serum deprivation-response protein (XP_005652497.1), Sus scrofa

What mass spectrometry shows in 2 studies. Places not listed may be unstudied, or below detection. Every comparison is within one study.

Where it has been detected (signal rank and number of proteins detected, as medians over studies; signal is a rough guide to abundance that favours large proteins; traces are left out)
- heart	rank 330 of 1300 (2 studies, 300 to 370)
- skeletal muscle (thigh)	rank 760 of 1700 (1 study)
- skeletal muscle (upper arm)	rank 780 of 1600 (1 study)
- skeletal muscle	rank 830 of 1800 (2 studies, 570 to 1100)